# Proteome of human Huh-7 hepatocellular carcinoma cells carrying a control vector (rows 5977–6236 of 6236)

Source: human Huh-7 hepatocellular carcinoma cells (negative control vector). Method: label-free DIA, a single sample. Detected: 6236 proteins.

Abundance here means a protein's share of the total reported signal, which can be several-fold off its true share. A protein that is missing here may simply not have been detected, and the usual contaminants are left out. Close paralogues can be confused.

| rank | gene | share (ppm) |
| --- | --- | --- |
| 5977 | FAM83A | 6.8 |
| 5978 | ABHD6 | 6.8 |
| 5979 | SETMAR | 6.8 |
| 5980 | MAST4 | 6.7 |
| 5981 | BLTP3B | 6.7 |
| 5982 | AHCYL2 | 6.7 |
| 5983 | ZNF692 | 6.7 |
| 5984 | MAN2C1 | 6.6 |
| 5985 | FAM177A1 | 6.6 |
| 5986 | CLK1 | 6.6 |
| 5987 | RETREG2 | 6.6 |
| 5988 | SNX18 | 6.6 |
| 5989 | DDX60 | 6.6 |
| 5990 | C2CD2L | 6.5 |
| 5991 | LRRC41 | 6.5 |
| 5992 | ADCY7 | 6.5 |
| 5993 | ZNF830 | 6.5 |
| 5994 | RNF34 | 6.5 |
| 5995 | METTL17 | 6.5 |
| 5996 | RPGR | 6.5 |
| 5997 | ULK1 | 6.5 |
| 5998 | C18orf21 | 6.5 |
| 5999 | POLE2 | 6.5 |
| 6000 | RMI1 | 6.5 |
| 6001 | ZNF511 | 6.4 |
| 6002 | UPF3A | 6.4 |
| 6003 | CAMKMT | 6.4 |
| 6004 | HECW1 | 6.4 |
| 6005 | SLC30A6 | 6.4 |
| 6006 | GGA2 | 6.4 |
| 6007 | PPTC7 | 6.3 |
| 6008 | ZHX2 | 6.3 |
| 6009 | EP300 | 6.3 |
| 6010 | GPSM2 | 6.3 |
| 6011 | PRORP | 6.3 |
| 6012 | ALPL | 6.3 |
| 6013 | C18orf32 | 6.3 |
| 6014 | ZBTB40 | 6.3 |
| 6015 | URGCP | 6.3 |
| 6016 | ERBB2 | 6.3 |
| 6017 | NAB2 | 6.3 |
| 6018 | ZNF865 | 6.2 |
| 6019 | CRIM1 | 6.2 |
| 6020 | FEM1B | 6.2 |
| 6021 | PAM | 6.2 |
| 6022 | DDX60L | 6.2 |
| 6023 | CD82 | 6.2 |
| 6024 | ZNF629 | 6.1 |
| 6025 | TUT4 | 6.1 |
| 6026 | CSGALNACT2 | 6.1 |
| 6027 | MBIP | 6.1 |
| 6028 | SPG11 | 6.1 |
| 6029 | EDIL3 | 6.1 |
| 6030 | IFNGR1 | 6.1 |
| 6031 | ABLIM3 | 6.1 |
| 6032 | OPLAH | 6.1 |
| 6033 | ALG6 | 6.1 |
| 6034 | SNRPE | 6.1 |
| 6035 | NISCH | 6.1 |
| 6036 | PATZ1 | 6.1 |
| 6037 | NAB1 | 6.1 |
| 6038 | ZBTB2 | 6.1 |
| 6039 | MIS18A | 6.1 |
| 6040 | PHF12 | 6 |
| 6041 | XPR1 | 6 |
| 6042 | NPDC1 | 6 |
| 6043 | MCM10 | 6 |
| 6044 | RAPGEF1 | 6 |
| 6045 | SH3TC1 | 6 |
| 6046 | LZTR1 | 6 |
| 6047 | TACO1 | 6 |
| 6048 | CROCC | 5.9 |
| 6049 | ABRAXAS1 | 5.9 |
| 6050 | B3GNT2 | 5.9 |
| 6051 | RAB30 | 5.9 |
| 6052 | SLC39A7 | 5.9 |
| 6053 | LOX | 5.9 |
| 6054 | CDCP1 | 5.8 |
| 6055 | TFDP1 | 5.8 |
| 6056 | ZCCHC9 | 5.8 |
| 6057 | PLCXD1 | 5.8 |
| 6058 | VARS2 | 5.8 |
| 6059 | MED13 | 5.8 |
| 6060 | SPPL2A | 5.8 |
| 6061 | FANCG | 5.8 |
| 6062 | DAAM1 | 5.8 |
| 6063 | MFGE8 | 5.8 |
| 6064 | SMG6 | 5.7 |
| 6065 | ZMYND11 | 5.7 |
| 6066 | MED6 | 5.7 |
| 6067 | THBS1 | 5.7 |
| 6068 | TCEA3 | 5.7 |
| 6069 | ATF6 | 5.7 |
| 6070 | WDR19 | 5.7 |
| 6071 | FAM185A | 5.6 |
| 6072 | GRAMD2B | 5.6 |
| 6073 | KBTBD11 | 5.6 |
| 6074 | UBR3 | 5.6 |
| 6075 | PLIN2 | 5.6 |
| 6076 | RELL1 | 5.6 |
| 6077 | FSAF1 | 5.6 |
| 6078 | DHX35 | 5.6 |
| 6079 | DMXL2 | 5.6 |
| 6080 | WDR24 | 5.6 |
| 6081 | PRCC | 5.6 |
| 6082 | MTSS2 | 5.6 |
| 6083 | CDKN1A | 5.6 |
| 6084 | CCDC82 | 5.6 |
| 6085 | ZNF668 | 5.5 |
| 6086 | BCL2L11 | 5.5 |
| 6087 | DYNC2LI1 | 5.5 |
| 6088 | CPEB4 | 5.5 |
| 6089 | DCP2 | 5.4 |
| 6090 | ALKBH1 | 5.4 |
| 6091 | IFIH1 | 5.4 |
| 6092 | MARCHF7 | 5.4 |
| 6093 | MBOAT2 | 5.4 |
| 6094 | TRAPPC10 | 5.4 |
| 6095 | RINT1 | 5.3 |
| 6096 | TECPR2 | 5.3 |
| 6097 | TYK2 | 5.3 |
| 6098 | TTC13 | 5.3 |
| 6099 | ZCCHC3 | 5.3 |
| 6100 | ADGRG6 | 5.3 |
| 6101 | CCNY | 5.2 |
| 6102 | TADA3 | 5.2 |
| 6103 | ZNF620 | 5.2 |
| 6104 | EXO1 | 5.2 |
| 6105 | NKD2 | 5.2 |
| 6106 | RPS6KB2 | 5.2 |
| 6107 | TCF12 | 5.2 |
| 6108 | ZFP64 | 5.2 |
| 6109 | RAB28 | 5.2 |
| 6110 | MAF1 | 5.2 |
| 6111 | TMLHE | 5.2 |
| 6112 | ODF2 | 5.2 |
| 6113 | GREB1L | 5.2 |
| 6114 | SLC9A1 | 5.1 |
| 6115 | COPZ2 | 5.1 |
| 6116 | ACKR3 | 5.1 |
| 6117 | PRKRIP1 | 5.1 |
| 6118 | NR2F6 | 5 |
| 6119 | SLC38A9 | 5 |
| 6120 | AHDC1 | 5 |
| 6121 | LDHD | 5 |
| 6122 | TRMT13 | 5 |
| 6123 | FRMD8 | 5 |
| 6124 | MCF2L | 5 |
| 6125 | KEAP1 | 5 |
| 6126 | SELENON | 5 |
| 6127 | TRIM68 | 5 |
| 6128 | TJP3 | 4.9 |
| 6129 | ABLIM2 | 4.9 |
| 6130 | NOPCHAP1 | 4.9 |
| 6131 | ZNF808 | 4.9 |
| 6132 | FBXO11 | 4.9 |
| 6133 | TYW1 | 4.9 |
| 6134 | ZNF318 | 4.8 |
| 6135 | CLCN5 | 4.8 |
| 6136 | AZI2 | 4.8 |
| 6137 | R3HCC1 | 4.8 |
| 6138 | PIBF1 | 4.8 |
| 6139 | TROAP | 4.8 |
| 6140 | MTUS1 | 4.8 |
| 6141 | PPP1R11 | 4.8 |
| 6142 | SARAF | 4.7 |
| 6143 | RCHY1 | 4.7 |
| 6144 | CCNYL1 | 4.7 |
| 6145 | SS18L1 | 4.7 |
| 6146 | SETD1B | 4.6 |
| 6147 | FIZ1 | 4.6 |
| 6148 | ALG12 | 4.6 |
| 6149 | ZBTB1 | 4.5 |
| 6150 | ARL13B | 4.5 |
| 6151 | BNIP3L | 4.5 |
| 6152 | KLHL7 | 4.5 |
| 6153 | FBXL4 | 4.5 |
| 6154 | RUNX1 | 4.4 |
| 6155 | CEP72 | 4.4 |
| 6156 | ZNF503 | 4.4 |
| 6157 | BNIP3 | 4.3 |
| 6158 | ARL6IP6 | 4.3 |
| 6159 | ZNF444 | 4.3 |
| 6160 | INO80 | 4.3 |
| 6161 | PATJ | 4.3 |
| 6162 | WDR35 | 4.3 |
| 6163 | TSPAN15 | 4.2 |
| 6164 | ICE1 | 4.2 |
| 6165 | HLA-F | 4.2 |
| 6166 | MARK1 | 4.2 |
| 6167 | SLC26A2 | 4.2 |
| 6168 | RBM45 | 4.1 |
| 6169 | PTPRM | 4.1 |
| 6170 | TANC2 | 4.1 |
| 6171 | CEP152 | 4.1 |
| 6172 | HSPBAP1 | 4.1 |
| 6173 | USP30 | 4.1 |
| 6174 | MROH1 | 4 |
| 6175 | SEPTIN3 | 4 |
| 6176 | ANKRD39 | 4 |
| 6177 | MMACHC | 4 |
| 6178 | LMF1 | 4 |
| 6179 | FOXJ3 | 3.9 |
| 6180 | DCP1B | 3.9 |
| 6181 | MIS18BP1 | 3.9 |
| 6182 | MEAK7 | 3.9 |
| 6183 | UNC13B | 3.8 |
| 6184 | MED9 | 3.8 |
| 6185 | ARFGEF3 | 3.8 |
| 6186 | ZNF277 | 3.8 |
| 6187 | PDE4DIP | 3.8 |
| 6188 | NEFH | 3.7 |
| 6189 | GULP1 | 3.7 |
| 6190 | YBX2 | 3.7 |
| 6191 | CPNE7 | 3.7 |
| 6192 | NEU3 | 3.6 |
| 6193 | AHI1 | 3.6 |
| 6194 | TEAD1 | 3.6 |
| 6195 | ABL2 | 3.6 |
| 6196 | GNPTAB | 3.6 |
| 6197 | GGNBP2 | 3.6 |
| 6198 | ATG4C | 3.5 |
| 6199 | ZNF664 | 3.5 |
| 6200 | USP1 | 3.4 |
| 6201 | ZNF646 | 3.4 |
| 6202 | TMEM50A | 3.4 |
| 6203 | AEBP2 | 3.4 |
| 6204 | DCAF11 | 3.4 |
| 6205 | BRD1 | 3.3 |
| 6206 | MGA | 3.2 |
| 6207 | LIN54 | 3.2 |
| 6208 | ACAP3 | 3.2 |
| 6209 | POMGNT2 | 3.1 |
| 6210 | CLCN6 | 3 |
| 6211 | FBXO46 | 3 |
| 6212 | NSD3 | 2.8 |
| 6213 | ZER1 | 2.8 |
| 6214 | ZDHHC20 | 2.8 |
| 6215 | MRTFB | 2.8 |
| 6216 | MAP1A | 2.7 |
| 6217 | ZNF143 | 2.6 |
| 6218 | NPAT | 2.6 |
| 6219 | FAM120B | 2.5 |
| 6220 | ALS2CL | 2.5 |
| 6221 | DCBLD2 | 2.5 |
| 6222 | ZFHX3 | 2.5 |
| 6223 | UQCR10 | 2.5 |
| 6224 | LAMB2 | 2.5 |
| 6225 | TMEM62 | 2.5 |
| 6226 | TUBD1 | 2.4 |
| 6227 | WDFY3 | 2.3 |
| 6228 | POLH | 2.2 |
| 6229 | ZNF276 | 2.1 |
| 6230 | CHDH | 2 |
| 6231 | ICE2 | 2 |
| 6232 | SAGE1 | 2 |
| 6233 | USP33 | 2 |
| 6234 | RNF157 | 1.9 |
| 6235 | ANKRD27 | 1.8 |
| 6236 | APOBEC3C | 1.8 |